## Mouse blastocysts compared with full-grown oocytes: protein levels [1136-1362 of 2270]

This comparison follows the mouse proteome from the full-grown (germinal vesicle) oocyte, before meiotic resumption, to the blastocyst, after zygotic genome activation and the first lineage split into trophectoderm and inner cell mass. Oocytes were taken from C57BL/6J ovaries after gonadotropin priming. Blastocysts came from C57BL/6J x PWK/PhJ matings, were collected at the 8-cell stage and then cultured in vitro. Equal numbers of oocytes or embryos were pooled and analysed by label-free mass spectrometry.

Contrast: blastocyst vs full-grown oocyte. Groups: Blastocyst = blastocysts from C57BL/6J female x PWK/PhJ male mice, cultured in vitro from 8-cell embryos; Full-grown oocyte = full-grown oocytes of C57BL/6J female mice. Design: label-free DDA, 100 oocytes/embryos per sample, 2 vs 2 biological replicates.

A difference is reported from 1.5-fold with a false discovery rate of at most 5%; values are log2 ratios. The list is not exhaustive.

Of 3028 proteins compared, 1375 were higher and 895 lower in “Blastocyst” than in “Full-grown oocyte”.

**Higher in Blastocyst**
gene	accession	protein	log2 ratio	consistent replicates	q
Tln1	P26039	Talin-1	+2.0	2/2	0.0009
Snrnp40	Q6PE01	U5 small nuclear ribonucleoprotein 40 kDa protein	+2.0	2/2	0.001
Supv3l1	Q80YD1	ATP-dependent RNA helicase SUPV3L1, mitochondrial	+2.0	2/2	0.002
Rpl19	P84099	Large ribosomal subunit protein eL19	+2.0	2/2	0.002
Rpl10a	P53026	Large ribosomal subunit protein uL1	+2.0	2/2	0.006
Tcea1	P10711	Transcription elongation factor A protein 1	+2.0	2/2	0.02
Rps3	P62908	Small ribosomal subunit protein uS3	+2.0	2/2	0.002
Hadh	Q61425	Hydroxyacyl-coenzyme A dehydrogenase, mitochondrial	+2.0	2/2	0.003
Rps11	P62281	Small ribosomal subunit protein uS17	+2.0	2/2	0.009
Pgd	Q9DCD0	6-phosphogluconate dehydrogenase, decarboxylating	+2.0	2/2	0.0004
Rpl4	Q9D8E6	Large ribosomal subunit protein uL4	+2.0	2/2	0.0009
Rpl13	P47963	Large ribosomal subunit protein eL13	+2.0	2/2	0.02
Rfc1	P35601	Replication factor C subunit 1	+2.0	2/2	0.02
Leo1	Q5XJE5	RNA polymerase-associated protein LEO1	+2.0	2/2	0.002
Gigyf2	Q6Y7W8	GRB10-interacting GYF protein 2	+2.0	2/2	0.002
Rpl8	P62918	Large ribosomal subunit protein uL2	+2.0	2/2	0.0004
Sod2	P09671	Superoxide dismutase [Mn], mitochondrial	+2.0	2/2	0.0008
Rpl22	P67984	Large ribosomal subunit protein eL22	+2.0	2/2	0.01
Tbrg4	Q91YM4	FAST kinase domain-containing protein 4	+2.0	2/2	0.002
Nherf1	P70441	Na(+)/H(+) exchange regulatory cofactor NHE-RF1	+2.0	2/2	0.008
Rps18	P62270	Small ribosomal subunit protein uS13	+2.0	2/2	0.009
Rpl28	P41105	Large ribosomal subunit protein eL28	+2.0	2/2	0.02
Rps16	P14131	Small ribosomal subunit protein uS9	+1.9	2/2	0.006
Carmil1	Q6EDY6	F-actin-uncapping protein LRRC16A	+1.9	2/2	0.005
Rnmt	Q9D0L8	mRNA cap guanine-N(7) methyltransferase	+1.9	2/2	0.003
Ddx42	Q810A7	ATP-dependent RNA helicase DDX42	+1.9	2/2	0.002
Nmt1	O70310	Glycylpeptide N-tetradecanoyltransferase 1	+1.9	2/2	0.002
Marcks	P26645	Myristoylated alanine-rich C-kinase substrate	+1.9	2/2	0.02
Cdipt	Q8VDP6	CDP-diacylglycerol--inositol 3-phosphatidyltransferase	+1.9	2/2	0.002
Atp5f1d	Q9D3D9	ATP synthase F(1) complex subunit delta, mitochondrial	+1.9	2/2	0.001
Ssr4	Q62186	Translocon-associated protein subunit delta	+1.9	2/2	0.001
Eif3c	Q8R1B4	Eukaryotic translation initiation factor 3 subunit C	+1.9	2/2	0.0006
Rack1	P68040	Small ribosomal subunit protein RACK1	+1.9	2/2	0.0004
Slc25a11	Q9CR62	Mitochondrial 2-oxoglutarate/malate carrier protein	+1.9	2/2	0.003
Serpinh1	P19324	Serpin H1	+1.9	2/2	0.001
Rpl9	P51410	Large ribosomal subunit protein uL6	+1.9	2/2	0.0005
Myg1	Q9JK81	MYG1 exonuclease	+1.9	2/2	0.03
Rbbp4	Q60972	Histone-binding protein RBBP4	+1.9	2/2	0.01
Rrm2	P11157	Ribonucleoside-diphosphate reductase subunit M2	+1.9	2/2	0.002
Bzw1	Q9CQC6	eIF5-mimic protein 2	+1.9	2/2	0.002
Hmgcl	P38060	Hydroxymethylglutaryl-CoA lyase, mitochondrial	+1.9	2/2	0.003
Ipo7	Q9EPL8	Importin-7	+1.9	2/2	0.0008
Thumpd3	P97770	tRNA (guanine(6)-N(2))-methyltransferase THUMP3	+1.9	2/2	0.005
Rps7	P62082	Small ribosomal subunit protein eS7	+1.9	2/2	0.0009
Nedd4	P46935	E3 ubiquitin-protein ligase NEDD4	+1.9	2/2	0.003
Lsm8	Q6ZWM4	U6 snRNA-associated Sm-like protein LSm8	+1.8	2/2	0.004
Mrps26	Q80ZS3	Small ribosomal subunit protein mS26	+1.8	2/2	0.01
Eif3d	O70194	Eukaryotic translation initiation factor 3 subunit D	+1.8	2/2	0.001
Exosc5	Q9CRA8	Exosome complex component RRP46	+1.8	2/2	0.01
Eif4a3	Q91VC3	Eukaryotic initiation factor 4A-III	+1.8	2/2	0.002
Eftud2	O08810	116 kDa U5 small nuclear ribonucleoprotein component	+1.8	2/2	0.001
Eef1b	O70251	Elongation factor 1-beta	+1.8	2/2	0.0006
Kars1	Q99MN1	Lysine--tRNA ligase	+1.8	2/2	0.004
Ubxn1	Q922Y1	UBX domain-containing protein 1	+1.8	2/2	0.001
Etfa	Q99LC5	Electron transfer flavoprotein subunit alpha, mitochondrial	+1.8	2/2	0.008
Mta3	Q924K8	Metastasis-associated protein MTA3	+1.8	2/2	0.002
Nudcd1	Q6PIP5	NudC domain-containing protein 1	+1.8	2/2	0.008
Rps24	P62849	Small ribosomal subunit protein eS24	+1.8	2/2	0.0007
Eif3a	P23116	Eukaryotic translation initiation factor 3 subunit A	+1.8	2/2	0.0005
Sptan1	P16546	Spectrin alpha chain, non-erythrocytic 1	+1.8	2/2	0.0008
Clic4	Q9QYB1	Chloride intracellular channel protein 4	+1.8	2/2	0.001
Supt6h	Q62383	Transcription elongation factor SPT6	+1.8	2/2	0.004
Sf3b3	Q921M3	Splicing factor 3B subunit 3	+1.8	2/2	0.0008
Rpl35a	O55142	Large ribosomal subunit protein eL33	+1.8	2/2	0.05
Snrpd1	P62315	Small nuclear ribonucleoprotein Sm D1	+1.8	2/2	0.002
Rpl15	Q9CZM2	Large ribosomal subunit protein eL15	+1.8	2/2	0.01
Rplp0	P14869	Large ribosomal subunit protein uL10	+1.8	2/2	0.003
Coa7	Q921H9	Cytochrome c oxidase assembly factor 7	+1.7	2/2	0.003
Ctnnb1	Q02248	Catenin beta-1	+1.7	2/2	0.0008
Prpf19	Q99KP6	Pre-mRNA-processing factor 19	+1.7	2/2	0.0006
Tra2b	P62996	Transformer-2 protein homolog beta	+1.7	2/2	0.003
Mrpl37	Q921S7	Large ribosomal subunit protein mL37	+1.7	2/2	0.006
Sf3b5	Q923D4	Splicing factor 3B subunit 5	+1.7	2/2	0.006
Ppp1r12a	Q9DBR7	Protein phosphatase 1 regulatory subunit 12A	+1.7	2/2	0.003
Exosc7	Q9D0M0	Exosome complex exonuclease RRP42	+1.7	2/2	0.004

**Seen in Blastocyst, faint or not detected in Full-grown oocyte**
symbol	protein id	protein	replicates detected
Vps28	Q9D1C8	Vacuolar protein sorting-associated protein 28 homolog	2/2
Klhdc4	Q921I2	Kelch domain-containing protein 4	2/2
Utp18	Q5SSI6	U3 small nucleolar RNA-associated protein 18 homolog	2/2
Reps1	O54916	RalBP1-associated Eps domain-containing protein 1	2/2
Mrps35	Q8BJZ4	Small ribosomal subunit protein mS35	2/2
Nop53	Q8BK35	Ribosome biogenesis protein NOP53	2/2
Stag2	O35638	Cohesin subunit SA-2	2/2
Cstf3	Q99LI7	Cleavage stimulation factor subunit 3	2/2
Bcat2	O35855	Branched-chain-amino-acid aminotransferase, mitochondrial	2/2
Rcor1/Rcor3	Q8CFE3	REST corepressor 1	2/2
Rnaseh2a	Q9CWY8	Ribonuclease H2 subunit A	2/2
Utp4	Q8R2N2	U3 small nucleolar RNA-associated protein 4 homolog	2/2
Gemin5	Q8BX17	Gem-associated protein 5	2/2
Tfcp2l1	Q3UNW5	Transcription factor CP2-like protein 1	2/2
Bud23	Q9CY21	18S rRNA (guanine-N(7))-methyltransferase	2/2
Hmmr	Q00547	Hyaluronan mediated motility receptor	2/2
Ddx52	Q8K301	Probable ATP-dependent RNA helicase DDX52	2/2
Nid1	P10493	Nidogen-1	2/2
Rbm15	Q0VBL3	RNA-binding protein 15	2/2
Sema4b	Q62179	Semaphorin-4B	2/2
Mpp7	Q8BVD5	MAGUK p55 subfamily member 7	2/2
Pard6b	Q9JK83	Partitioning defective 6 homolog beta	2/2
Cux1	P70403	Protein CASP	2/2
Larp7	Q05CL8	La-related protein 7	2/2
Ndrg3	Q9QYF9	Protein NDRG3	2/2
Polr1f	Q78WZ7	DNA-directed RNA polymerase I subunit RPA43	2/2
Serpine2	Q07235	Glia-derived nexin	2/2
Thoc1	Q8R3N6	THO complex subunit 1	2/2
Sh3bp1	P55194	SH3 domain-binding protein 1	2/2
Sin3a	Q60520	Paired amphipathic helix protein Sin3a	2/2
Pdcl3	Q8BVF2	Phosducin-like protein 3	2/2
Pou5f1	P20263	POU domain, class 5, transcription factor 1	2/2
Dppa2	Q9CWH0	Developmental pluripotency-associated protein 2	2/2
Nsa2	Q9CR47	Ribosome biogenesis protein NSA2 homolog	2/2
Acss1	Q99NB1	Acetyl-coenzyme A synthetase 2-like, mitochondrial	2/2
Rexo4	Q6PAQ4	RNA exonuclease 4	2/2
Neu1	O35657	Sialidase-1	2/2
Rybp	Q8CCI5	RING1 and YY1-binding protein	2/2
Zc3h14	Q8BJ05	Zinc finger CCCH domain-containing protein 14	2/2
Satb2	Q8VI24	DNA-binding protein SATB2	2/2
Mtf2	Q02395	Metal-response element-binding transcription factor 2	2/2
Pip4p2	Q9CZX7	Type 2 phosphatidylinositol 4,5-bisphosphate 4-phosphatase	2/2
Prc1	Q99K43	Protein regulator of cytokinesis 1	2/2
Mrpl39	Q9JKF7	Large ribosomal subunit protein mL39	2/2
Rnf20	Q5DTM8	E3 ubiquitin-protein ligase BRE1A	2/2
Rbm19	Q8R3C6	Probable RNA-binding protein 19	2/2
Trmt5	Q9D0C4	tRNA (guanine(37)-N(1))-methyltransferase	2/2
Imp3	Q921Y2	U3 small nucleolar ribonucleoprotein protein IMP3	2/2
Dppa4	Q8CCG4	Developmental pluripotency-associated protein 4	2/2
Smarce1	O54941	SWI/SNF-related matrix-associated actin-dependent regulator of chromatin subfamily E member 1	2/2
Cstf1	Q99LC2	Cleavage stimulation factor subunit 1	2/2
Dek	Q7TNV0	Protein DEK	2/2
Stam	P70297	Signal transducing adapter molecule 1	2/2
Poldip2	Q91VA6	Polymerase delta-interacting protein 2	2/2
Pola1	P33609	DNA polymerase alpha catalytic subunit	2/2
Ppp1r8	Q8R3G1	Nuclear inhibitor of protein phosphatase 1	2/2
Ebp	P70245	3-beta-hydroxysteroid-Delta(8),Delta(7)-isomerase	2/2
Blvrb	Q923D2	Flavin reductase (NADPH)	2/2
Ahctf1	Q8CJF7	Protein ELYS	2/2
Ppp1r14b	Q62084	Protein phosphatase 1 regulatory subunit 14B	2/2
Dpf2	Q61103	Zinc finger protein ubi-d4	2/2
Dohh	Q99LN9	Deoxyhypusine hydroxylase	2/2
Spp1	P10923	Osteopontin	2/2
Ncoa3	O09000	Nuclear receptor coactivator 3	2/2
Eif4ebp1	Q60876	Eukaryotic translation initiation factor 4E-binding protein 1	2/2
Rbpj	P31266	Recombining binding protein suppressor of hairless	2/2
Sun1	Q9D666	SUN domain-containing protein 1	2/2
Q9D937	Q9D937	Uncharacterized protein C11orf98 homolog	2/2
Emg1	O35130	Ribosomal RNA small subunit methyltransferase NEP1	2/2
Kif20a	P97329	Kinesin-like protein KIF20A	2/2
Trim25	Q61510	E3 ubiquitin/ISG15 ligase TRIM25	2/2
Tomm6	Q9CQN3	Mitochondrial import receptor subunit TOM6 homolog	2/2
Uap1	Q91YN5	UDP-N-acetylhexosamine pyrophosphorylase	2/2
Dnph1	Q80VJ3	5-hydroxymethyl-dUMP N-hydrolase	2/2
Sri	Q6P069	Sorcin	2/2
Nop9	Q8BMC4	Nucleolar protein 9	2/2

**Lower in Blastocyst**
gene	protein id	description	log2 ratio	consistent replicates	q
Cast	P51125	Calpastatin	-1.8	2/2	0.004
Uchl1	Q9R0P9	Ubiquitin carboxyl-terminal hydrolase isozyme L1	-1.8	2/2	0.0009
Cops8	Q8VBV7	COP9 signalosome complex subunit 8	-1.8	2/2	0.001
Afdn	Q9QZQ1	Afadin	-1.8	2/2	0.002
Cops6	O88545	COP9 signalosome complex subunit 6	-1.8	2/2	0.0008
Dlgap5	Q8K4R9	Disks large-associated protein 5	-1.8	2/2	0.02
Fkbp2	P45878	Peptidyl-prolyl cis-trans isomerase FKBP2	-1.8	2/2	0.001
Thnsl1	Q8BH55	Threonine synthase-like 1	-1.8	2/2	0.002
Gpi	P06745	Glucose-6-phosphate isomerase	-1.8	2/2	0.0007
Vipas39	Q8BGQ1	Spermatogenesis-defective protein 39 homolog	-1.8	2/2	0.002
Ube2z	Q3UE37	Ubiquitin-conjugating enzyme E2 Z	-1.7	2/2	0.003
Nrbp1	Q99J45	Nuclear receptor-binding protein	-1.7	2/2	0.002
Vapa	Q9WV55	Vesicle-associated membrane protein-associated protein A	-1.7	2/2	0.004
Hsph1	Q61699	Heat shock protein 105 kDa	-1.7	2/2	0.001
Atp6ap2	Q9CYN9	Renin receptor	-1.7	2/2	0.002
Tpd52	Q62393	Tumor protein D52	-1.7	2/2	0.01
Calr	P14211	Calreticulin	-1.7	2/2	0.0005
Snap47	Q8R570	Synaptosomal-associated protein 47	-1.7	2/2	0.003
Psmd10	Q9Z2X2	26S proteasome non-ATPase regulatory subunit 10	-1.7	2/2	0.007
Ubxn4	Q8VCH8	UBX domain-containing protein 4	-1.7	2/2	0.001
Dynll1	P63168	Dynein light chain 1, cytoplasmic	-1.7	2/2	0.002
Upp1	P52624	Uridine phosphorylase 1	-1.7	2/2	0.002
Tfrc	Q62351	Transferrin receptor protein 1	-1.7	2/2	0.002
Acadsb	Q9DBL1	Short/branched chain specific acyl-CoA dehydrogenase, mitochondrial	-1.7	2/2	0.004
Coasy	Q9DBL7	Bifunctional coenzyme A synthase	-1.7	2/2	0.001
Bsdc1	Q80Y55	BSD domain-containing protein 1	-1.7	2/2	0.005
Arg2	O08691	Arginase-2, mitochondrial	-1.7	2/2	0.002
Dnajb11	Q99KV1	DnaJ homolog subfamily B member 11	-1.7	2/2	0.004
Dctn1	O08788	Dynactin subunit 1	-1.7	2/2	0.02
Ube2o	Q6ZPJ3	(E3-independent) E2 ubiquitin-conjugating enzyme UBE2O	-1.7	2/2	0.001
Pfdn5	Q9WU28	Prefoldin subunit 5	-1.7	2/2	0.001
Ctps1	P70698	CTP synthase 1	-1.7	2/2	0.001
Ciao2b	Q9D187	Cytosolic iron-sulfur assembly component 2B	-1.7	2/2	0.001
Pigk	Q9CXY9	GPI-anchor transamidase	-1.7	2/2	0.004
Gdi2	Q61598	Rab GDP dissociation inhibitor beta	-1.7	2/2	0.0005
Mpi	Q924M7	Mannose-6-phosphate isomerase	-1.7	2/2	0.01
Cc2d1b	Q8BRN9	Coiled-coil and C2 domain-containing protein 1B	-1.7	2/2	0.005
Arl3	Q9WUL7	ADP-ribosylation factor-like protein 3	-1.7	2/2	0.002
Pigu	Q8K358	GPI-anchor transamidase component PIGU	-1.7	2/2	0.005
Map2k4	P47809	Dual specificity mitogen-activated protein kinase kinase 4	-1.7	2/2	0.002
Aifm1	Q9Z0X1	Apoptosis-inducing factor 1, mitochondrial	-1.7	2/2	0.001
Ube2k	P61087	Ubiquitin-conjugating enzyme E2 K	-1.7	2/2	0.004
Wdr53	Q9DB94	WD repeat-containing protein 53	-1.7	2/2	0.006
Naa30	Q8CES0	N-alpha-acetyltransferase 30	-1.7	2/2	0.007
Eloc	P83940	Elongin-C	-1.7	2/2	0.04
Strn	O55106	Striatin	-1.7	2/2	0.001
Tubb6	Q922F4	Tubulin beta-6 chain	-1.7	2/2	0.002
Micu1	Q8VCX5	Calcium uptake protein 1, mitochondrial	-1.7	2/2	0.004
Pigs	Q6PD26	GPI-anchor transamidase component PIGS	-1.6	2/2	0.002
Atp6v1f	Q9D1K2	V-type proton ATPase subunit F	-1.6	2/2	0.01
Marchf5	Q3KNM2	E3 ubiquitin-protein ligase MARCHF5	-1.6	2/2	0.001
Qdpr	Q8BVI4	Dihydropteridine reductase	-1.6	2/2	0.0009
Sorbs1	Q62417	Sorbin and SH3 domain-containing protein 1	-1.6	2/2	0.003
Akap1	O08715	A-kinase anchor protein 1, mitochondrial	-1.6	2/2	0.0009
Lsm7	Q9CQQ8	U6 snRNA-associated Sm-like protein LSm7	-1.6	2/2	0.02
Atp6ap1	Q9R1Q9	V-type proton ATPase subunit S1	-1.6	2/2	0.002
Hsbp1	Q9CQZ1	Heat shock factor-binding protein 1	-1.6	2/2	0.02
Chchd2	Q9D1L0	Coiled-coil-helix-coiled-coil-helix domain-containing protein 2	-1.6	2/2	0.001
Pgls	Q9CQ60	6-phosphogluconolactonase	-1.6	2/2	0.002
Arfgef1	G3X9K3	Brefeldin A-inhibited guanine nucleotide-exchange protein 1	-1.6	2/2	0.01
Myo1b	P46735	Unconventional myosin-Ib	-1.6	2/2	0.0008
Dnm1l	Q8K1M6	Dynamin-1-like protein	-1.6	2/2	0.001
Ddb1	Q3U1J4	DNA damage-binding protein 1	-1.6	2/2	0.0009
Gcat	O88986	2-amino-3-ketobutyrate coenzyme A ligase, mitochondrial	-1.6	2/2	0.001
Isca1	Q9D924	Iron-sulfur cluster assembly 1 homolog, mitochondrial	-1.6	2/2	0.003
Rhot2	Q8JZN7	Mitochondrial Rho GTPase 2	-1.6	2/2	0.001
Nucb1	Q02819	Nucleobindin-1	-1.6	2/2	0.002
Pex14	Q9R0A0	Peroxisomal membrane protein PEX14	-1.6	2/2	0.01
Micu2	Q8CD10	Calcium uptake protein 2, mitochondrial	-1.6	2/2	0.002
Ahsa1	Q8BK64	Activator of 90 kDa heat shock protein ATPase homolog 1	-1.6	2/2	0.0008
Slc16a1	P53986	Monocarboxylate transporter 1	-1.6	2/2	0.002
Clcn5	Q9WVD4	H(+)/Cl(-) exchange transporter 5	-1.6	2/2	0.03
Zw10	O54692	Centromere/kinetochore protein zw10 homolog	-1.6	2/2	0.001
Eif1ax	Q8BMJ3	Eukaryotic translation initiation factor 1A, X-chromosomal	-1.6	2/2	0.006
Lsm5	P62322	U6 snRNA-associated Sm-like protein LSm5	-1.5	2/2	0.01
Slc12a9	Q99MR3	Solute carrier family 12 member 9	-1.5	2/2	0.002